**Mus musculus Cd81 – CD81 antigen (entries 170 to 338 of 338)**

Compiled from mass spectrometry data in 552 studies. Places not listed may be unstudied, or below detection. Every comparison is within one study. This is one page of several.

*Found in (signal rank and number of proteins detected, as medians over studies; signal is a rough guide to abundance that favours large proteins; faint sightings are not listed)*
- CD8+ T cells; no. 4100 of 7800 (2 studies, 3000 to 5200)
- blood progenitor cells; no. 4300 of 8300 (1 study)
- C2C12 cells; no. 3700 of 6100 (2 studies, 2900 to 4400)
- spinal cord macrophages; no. 4300 of 8400 (1 study)
- colon epithelium (Mus musculus with Citrobacter rodentium); no. 3900 of 6300 (1 study)
- forebrain; no. 4300 of 7600 (1 study)
- activated B cells; no. 4300 of 7800 (2 studies, 4100 to 4500)
- B cells; no. 4100 of 6800 (2 studies, 3800 to 4500)
- neuroblastoma tumor; no. 4600 of 8200 (2 studies, 4400 to 4700)
- mammary xenograft tumor (Homo sapiens with Mus musculus); no. 4700 of 8100 (1 study)
- embryo; no. 3900 of 5700 (1 study)
- cytotoxic T cells; no. 4200 of 6600 (1 study)
- CD4+ T cells; no. 4400 of 6600 (2 studies, 4000 to 4900)
- B16-F10 cells; no. 4700 of 7400 (1 study)

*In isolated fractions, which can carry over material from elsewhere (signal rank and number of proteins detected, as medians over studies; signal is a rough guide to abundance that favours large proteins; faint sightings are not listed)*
- brain endothelial cells, extracellular vesicles; no. 31 of 4900 (1 study)
- B16-F10 cells, extracellular vesicles; no. 18 of 1400 (2 studies, 14 to 21)
- K7M2 cells, extracellular vesicles; no. 16 of 700 (1 study)
- Melan-A cells, extracellular vesicles; no. 18 of 830 (1 study)
- B16-F1 cells, extracellular vesicles; no. 24 of 1500 (1 study)
- brain, myelin; no. 16 of 640 (5 studies, 5 to 130)
- sciatic nerve, myelin; no. 22 of 1000 (1 study)
- B16-F1R2 cells, extracellular vesicles; no. 32 of 1500 (1 study)
- brain and spinal cord, myelin; no. 72 of 4400 (1 study)
- HCA1 hepatocellular carcinoma cells, extracellular vesicles; no. 26 of 560 (1 study)
- TKE2 cells, extracellular vesicles; no. 43 of 1200 (1 study)
- 4T1 cells, small extracellular vesicles; no. 80 of 3300 (2 studies, 39 to 120)
- mouse embryonic fibroblasts, extracellular vesicles; no. 45 of 380 (1 study)
- GT1-7 cells, light organelle pellet; no. 180 of 3500 (1 study)
- cortical neuron neurites, neurites; no. 230 of 4500 (1 study)
- cultured cancer cell lines, extracellular vesicles; no. 120 of 1400 (1 study)
- dermal microvascular endothelial cells, extracellular vesicles; no. 210 of 3300 (1 study)
- brain, extracellular vesicles; no. 160 of 2100 (3 studies, 110 to 530)
- brain, mitochondria; no. 170 of 2100 (2 studies, 76 to 270)
- liver, membranes; no. 160 of 1600 (1 study)
- spinal cord, insoluble fraction; no. 280 of 3800 (1 study)
- striatum, synaptic membranes; no. 260 of 2700 (2 studies, 140 to 390)
- synaptosomes; no. 280 of 3000 (1 study)
- RAW264.7 cells, exosomes; no. 160 of 790 (1 study)
- cortical neuron soma, soma; no. 460 of 5800 (1 study)
- GT1-7 cells, mitochondria; no. 360 of 3400 (1 study)
- tail tendon, soluble fraction; no. 330 of 2600 (1 study)
- heart, membranes; no. 360 of 2700 (1 study)
- brain microvessels, microvascular fragments; no. 670 of 9100 (1 study)
- 8661 pancreatic cancer cells, culture medium; no. 370 of 2600 (1 study)
- bone marrow-derived macrophages, phagosomes; no. 330 of 2100 (1 study)
- reprogrammed hepatocytes, culture medium; no. 300 of 1700 (1 study)
- retina, membranes; no. 250 of 1100 (1 study)
- gonadal white adipocytes, culture medium; no. 660 of 6900 (1 study)
- frontal cortex, synaptosomes; no. 430 of 2800 (1 study)
- cerebellum, synaptic membranes; no. 460 of 3000 (1 study)
- Tm1 cells, culture medium; no. 280 of 940 (1 study)
- cancer-associated fibroblasts, culture medium; no. 530 of 3400 (1 study)
- small intestinal epithelial cells, membranes; no. 740 of 6400 (1 study)
- brain, synaptoneurosomes; no. 610 of 4300 (1 study)
- cerebral cortex, synaptosomes; no. 860 of 8100 (1 study)
- hippocampus, synaptosomes; no. 540 of 3100 (5 studies, 390 to 820)
- MC3T3-E1 cells, matrix vesicles; no. 400 of 1600 (1 study)
- 9091 pancreatic cancer cells, culture medium; no. 520 of 2700 (1 study)
- embryonic fibroblasts, membranes; no. 630 of 3700 (1 study)
- lung, nuclear extract; no. 910 of 7400 (1 study)
- brain, membranes; no. 720 of 3900 (3 studies, 700 to 960)
- brain, synaptosomes; no. 500 of 1800 (1 study)
- prefrontal cortex, synaptic membranes; no. 700 of 3100 (1 study)
- hippocampus, synaptic membranes; no. 680 of 2900 (1 study)
- forebrain, integral membranes; no. 570 of 1900 (1 study)
- astrocytes, culture medium; no. 780 of 3400 (1 study)
- hippocampus, P2 membrane fraction; no. 770 of 2900 (1 study)
- hippocampus, FACS-sorted mossy fiber synaptosomes; no. 720 of 2400 (1 study)
- T-cell blasts, exosomes; no. 810 of 3100 (1 study)
- brain, synaptic vesicles; no. 830 of 3100 (1 study)
- inferior colliculus, synaptosome-enriched P2 fraction; no. 1000 of 4700 (1 study)
- kidney, nuclear extract; no. 1500 of 7200 (1 study)
- hippocampus, cytosol; no. 1600 of 7800 (1 study)
- cerebral cortex, cytosol; no. 1800 of 8200 (1 study)
- striatum, synaptosomes; no. 1800 of 7800 (1 study)
- bone marrow, membranes; no. 2200 of 8500 (1 study)
- cerebral cortex, synaptoneurosomes; no. 2300 of 8600 (1 study)

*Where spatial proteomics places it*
- plasma membrane; liver, E14TG2a cells

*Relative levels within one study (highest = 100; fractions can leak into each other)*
- brain 100, kidney 21, liver 17
- intestinal smooth muscle 100, intestinal crypt (Paneth cell-enriched) 28, intestinal villus 14
- kidney 100, lung 65, spleen 11
- cultured microglia 100, microglia 16, BV-2 cells 13
- brain 100, kidney 33, liver 23
- dorsal spinal cord 100, sciatic nerve 63, dorsal root ganglion 30, paw skin 5
- fractions of neural stem cells: whole 100, cytosol 49, nucleus 22
- fractions of 4T1 cells: small extracellular vesicles 100, motile vesicles 9, large extracellular vesicles 4, 2800 g pellet 3, down to blebbisomes 2

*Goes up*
- low-quality vs standard-quality feeder layer, medium at 6 h [conditioned medium of lethally irradiated mouse 3T3-J2 fibroblast feeder cells]: 1.5× (n=3)
- low-quality vs standard-quality feeder layer, medium at 16 h [conditioned medium of lethally irradiated mouse 3T3-J2 fibroblast feeder cells]: 4.6× (n=3)
- smooth muscle Srf knockout vs Cre-negative control [whole aorta of Srf-floxed mice treated with tamoxifen]: 1.8× (n=6)
- MYCi361 vs untreated, both activated [primary B cells from mouse lymph nodes]: 1.6× (n=3)
- anti-IgM (40 h) vs naive [B cells purified from lymph nodes of adult C57BL/6 mice]: 1.5× (n=3)
- Lamp2a knockout vs wild type [cortex and hippocampus of mouse brain]: 1.8× (n=3)
- Fa2h knockout vs wild type, at 13 months of age [myelin purified from brains of mice]: 1.3× (n=3)
- 4 weeks vs 1 week of age [brain of C57BL/6J mice]: 3.8× (n=9)
- 3 months vs 1 month old, wild type [crude synaptic vesicle fraction from brains of mice]: 2× (n=3)
- FOXK1 overexpression vs empty vector, non-stimulated [primary CD4+ T cells from mice transduced with a Foxk1 vector vs primary CD4+ T cells from mice transduced with an empty vector]: 1.6× (n=4)
- CD3/CD28 activation for 24 h vs non-stimulated, empty vector [primary CD4+ T cells from mice transduced with an empty vector]: 3.1× (n=4)
- CD3/CD28 activation for 48 h vs non-stimulated, empty vector [primary CD4+ T cells from mice transduced with an empty vector]: 2.4× (n=4)
- Beng50 vs untreated, wild-type cells [cultured mouse cells with wild-type ZNG1]: 1.5× (n=4)
- CYLD-deficient vs wild-type, day 3 of reprogramming [mouse embryonic fibroblasts and early iPSC colonies during reprogramming with Yamanaka factors]: 3.3× (n=3)
- CYLD-deficient vs wild-type, day 4 of reprogramming [mouse embryonic fibroblasts and early iPSC colonies during reprogramming with Yamanaka factors]: 2.2× (n=3)
- Rbm20 P635L knock-in vs wild type [NP-40 soluble fraction of left ventricles of 14-17 week old mice]: 1.6× (n=6)
- Rbm20 R636Q knock-in vs wild type [NP-40 soluble fraction of left ventricles of 14-17 week old mice]: 1.5× (n=6)
- high-fat diet vs standard diet, in wild-type mice [kidney of adult mice]: 1.8× (n=4)
- low arginine vs normal arginine medium, both with GCN2iB [mouse MBEC4 brain microvascular endothelial cells]: 1.5× (n=3)
- day 21 vs day 7 of osteogenic differentiation [matrix vesicles isolated from extracellular matrix of MC3T3-E1 mouse osteoblast cultures]: 1.7× (n=3)
- bafilomycin A1 vs mock [MutuDC dendritic cell line from mouse]: 5.1× (n=3)
- postnatal day 15 vs day 10 [oocytes isolated from mouse ovaries]: 9.3× (n=6)
- beta-cell Vps41 knockout vs floxed control [pancreatic islets of female mice]: 1.8× (n=3)
- ERK inhibitor (24 h) vs DMSO [primary myoblasts isolated from mouse gastrocnemius muscle and expanded in culture]: 2.2× (n=3)
- IL-4 (48 h) vs untreated [mouse RAW264.7 macrophage cell line]: 2.3× (n=3, technical repeats)
- 14-week-old vs 4-week-old females [sciatic nerve of C57BL/6J mice]: 1.6× (n=3)
- cligosiban vs vehicle gel, both with imiquimod [back skin of adult mice]: 1.7× (n=6)
- Mov10l1 conditional knockout vs littermate control [testes of adult mice]: 1.6× (n=5)
- miR-29a LNA antagomir vs scrambled LNA, group S [visual cortex of adult mice]: 1.5× (n=4)

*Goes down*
- trametinib plus nintedanib (3 days) vs untreated [secreted proteins in concentrated culture supernatant of mouse 9091 pancreatic cancer cells]: 1.9× (n=3)
- trametinib plus nintedanib (7 days) vs untreated [secreted proteins in concentrated culture supernatant of mouse 9091 pancreatic cancer cells]: 2.8× (n=3)
- activated vs naive [primary B cells from mouse lymph nodes]: 2.2× (n=3)
- blastocyst vs full-grown oocyte [blastocysts from C57BL/6J female x PWK/PhJ male mice, cultured in vitro from 8-cell embryos vs full-grown oocytes of C57BL/6J female mice]: quantified only in Full-grown oocyte (n=2)
- C. rodentium-attached vs non-attached cells, wild-type infection at 6 dpi [EpCAM+ colonic epithelial cells sorted from distal colon of C57BL/6 mice]: 2× (n=3)
- C. rodentium-attached vs non-attached cells, CRM12 infection at 6 dpi [EpCAM+ colonic epithelial cells sorted from distal colon of C57BL/6 mice]: 1.6× (n=3)
- 48 h of epiblast-like cell induction vs untreated [mouse embryonic stem cells (E14TG2a) differentiated towards epiblast-like cells]: 4.7× (n=4)
- 72 h of epiblast-like cell induction vs untreated [mouse embryonic stem cells (E14TG2a) differentiated towards epiblast-like cells]: 4.5× (n=4)
- XO vs XX wild type [female 1.8 XX mouse embryonic stem cells]: 1.8× (n=6)
- epiblast-like cells (48 h differentiation) vs naive embryonic stem cells, both wild type [epiblast-like cells differentiated for 48 h from mouse J1 embryonic stem cells vs naive mouse J1 embryonic stem cells cultured in 2i/LIF]: 6.6× (n=3)
- cyclopiazonic acid (36 h) vs untreated [cranial motor neurons induced from mouse embryonic stem cells]: 1.5× (n=2)
- medium from Atg7 knockout adipocytes vs medium from wild type adipocytes, both on high-fat diet [medium conditioned for 24 h by gonadal white adipose tissue adipocytes from high-fat-diet-fed mice]: 3.3× (n=4)
- interleukin-4 (24 h) vs untreated, in wild type cells [immortalized adult-derived mouse microglial (IMG) cells]: 2× (n=3)
- LPS (24 h) vs untreated, in wild type cells [immortalized adult-derived mouse microglial (IMG) cells]: 2× (n=3)
- LPS (24 h) vs untreated, in Kdm5b knockout cells [immortalized adult-derived mouse microglial (IMG) cells]: 1.9× (n=3)
- Kdm5b knockout pool vs wild type, both with 50 mM ethanol for 24 h [immortalized adult-derived mouse microglial (IMG) cells]: 1.7× (n=3)
- differentiated enterocyte-like state (Wnt inhibition with IWP-2) vs crypt-like state (Wnt stimulation with CHIR99021) [mini-gut organoids grown from mouse Lgr5+ intestinal stem cells in Matrigel]: 5.5× (n=3)
- differentiated (Wnt inhibition, IWP-2) vs crypt-like (Wnt stimulation, CHIR99021) [mini-gut organoids grown in Matrigel from mouse Lgr5+ intestinal stem cells]: 6.1× (n=3)
- Coxiella burnetii infection vs uninfected [extracellular vesicles from J774 mouse macrophage cultures]: 7.2×
- IMT vs vehicle, both on a chow diet [ultrapure mitochondria isolated from liver of adult male C57BL/6N mice on a chow diet]: 3.2× (n=3)
- hepatocyte Tsc1 knockout with RagA GTP vs wild type [livers of adult female mice after 24 h fasting]: 1.6× (n=4)
- high-fat diet vs normal chow diet [liver of mice]: 1.6× (n=8)
- 32 °C vs 37 °C, both in 350 mOsm/l medium [quiescent primary lung fibroblasts from mice, grown to confluence in culture]: 1.4× (n=2)
- Neisseria OMVs (50 µg/mL, 24 h) vs PBS [mouse macrophages in culture]: 2.2× (n=3)
- valinomycin vs vehicle [mouse NIH-3T3 fibroblasts]: 3.3× (n=3)
- cycloheximide vs control [mouse NIH/3T3 fibroblasts]: 4.9× (n=4)
- siRNA knockdown vs negative control siRNA [cultured NG2-positive pericytes from mouse skin]: 1.7× (n=3)
- 24 h 2D culture of primary hepatocytes vs whole liver [primary hepatocytes isolated from liver of adult male C57BL/6NTac mice and 2D-cultured vs liver of adult male C57BL/6NTac mice]: 4.2× (n=8)
- IFN-γ and LPS (24 h) vs untreated [mouse RAW264.7 macrophage cell line]: 2.4× (n=3, technical repeats)
- smooth muscle-specific LRP1 knockout vs wild type [superior mesenteric artery of 14-week-old mice]: 1.9× (n=4)

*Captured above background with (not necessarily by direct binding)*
- TMEM192-3xHA anti-HA LysoIP vs untagged background, cells without human APOE [anti-HA lysosome immunoprecipitates from mouse Neuro-2a neuroblastoma cells]: 14× (n=3)
- TMEM192-3xHA anti-HA LysoIP vs untagged background, cells expressing human APOE4 [anti-HA lysosome immunoprecipitates from mouse Neuro-2a neuroblastoma cells]: 6.7× (n=3)

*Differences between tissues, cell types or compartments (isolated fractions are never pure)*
- MoVes vs small EVs [extracellular vesicles from mouse 4T1 breast cancer cells]: 9.7× lower (n=3)
- MoVes vs large EVs [extracellular vesicles from mouse 4T1 breast cancer cells]: 2.1× higher (n=3)
- brain capillary fraction vs whole brain lysate [Mus musculus]: 2.4× higher (n=4)
- isolated brain endothelial cells vs full brain tissue [Mus musculus]: 3× lower (n=4)
- distal vs proximal colon epithelium [Mus musculus]: 1.7× higher (n=4)
- dorsal spinal cord vs dorsal root ganglia [Mus musculus]: 3.4× higher (n=6)
- crypt region (Paneth cell-enriched) vs smooth muscle [laser-capture microdissected regions of mouse small intestine]: 2.9× lower (n=3)
- kidney vs brain [Mus musculus]: 4.8× lower (n=2)
- kidney vs brain [Mus musculus]: 3.1× lower (n=2)
- kidney vs liver, ZT4 [Mus musculus nuclear extract]: 2.4× higher (n=3)
- kidney vs liver, ZT7 [Mus musculus nuclear extract]: 2.5× higher (n=3)
- liver vs brain [Mus musculus]: 5.8× lower (n=2)
- liver vs brain [Mus musculus]: 4.5× lower (n=2)
- lung vs kidney [Mus musculus]: 1.6× lower (n=3)
- lung vs liver, ZT7 [Mus musculus nuclear extract]: 5.6× higher (n=3)
- lung vs liver, ZT10 [Mus musculus nuclear extract]: 3.9× higher (n=3)
- nucleus vs whole cell input [mouse neural stem cells]: 4.5× lower (n=4)
- nucleus vs cytosol [mouse neural stem cells]: 2.2× lower (n=4)
- right atrium vs right ventricle [heart tissue of mice]: 1.5× higher (n=3)
- TIS vs parental cell lysate [Mus musculus T-cell blasts]: 3.2× higher (n=3)
- exosomes vs parental cell lysate [Mus musculus T-cell blasts]: 17× higher (n=3)
- exosomes vs parental cell lysate [Mus musculus T-cell blasts]: 4.1× higher (n=3)